# F1MNQ4 Superoxide dismutase in Bos taurus

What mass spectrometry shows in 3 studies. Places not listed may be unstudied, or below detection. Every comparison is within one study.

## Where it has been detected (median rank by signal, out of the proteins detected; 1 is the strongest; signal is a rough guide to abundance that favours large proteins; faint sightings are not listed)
oocytes: rank 450 of 840 (1 study)
MDBK cells: rank 1900 of 3100 (1 study)
MDBK cells (Bos taurus with Caprine alphaherpesvirus 1): rank 2000 of 3100 (1 study)

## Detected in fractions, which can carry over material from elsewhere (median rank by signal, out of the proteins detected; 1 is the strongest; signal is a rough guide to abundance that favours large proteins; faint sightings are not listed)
articular cartilage, culture medium: rank 100 of 470 (1 study)

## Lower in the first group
culture medium of knee articular cartilage explants from 1-2-week-old calves; mechanical injury vs uninjured: 2.3x (n=3)